== Schizosaccharomyces pombe Enoyl-[acyl-carrier-protein] reductase, mitochondrial (etr1) ==

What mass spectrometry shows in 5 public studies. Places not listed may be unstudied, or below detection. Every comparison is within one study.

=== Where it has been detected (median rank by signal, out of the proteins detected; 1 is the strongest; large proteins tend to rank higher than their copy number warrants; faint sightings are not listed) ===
  cultured cells [#1500 of 3000 (2 studies, 1300 to 1700)]

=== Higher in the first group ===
  thiamine (4 h, slp1 repression) vs 0 h — fission yeast p41-nmt1:slp1 cells grown in EMM — 1.5x (n=4)
  phosphate-free medium for 4 h vs before starvation — Schizosaccharomyces pombe whole-cell lysates — 2.3x
  phosphate-free medium for 8 h vs before starvation — Schizosaccharomyces pombe whole-cell lysates — 3.8x
  phosphate-free medium for 12 h vs before starvation — Schizosaccharomyces pombe whole-cell lysates — 4.6x
  phosphate-free medium for 24 h vs before starvation — Schizosaccharomyces pombe whole-cell lysates — 6.7x
  phosphate starvation for 12 h vs phosphate-replete medium — culture medium of Schizosaccharomyces pombe cells grown in defined synthetic medium for 12 h — 1.9x (n=3)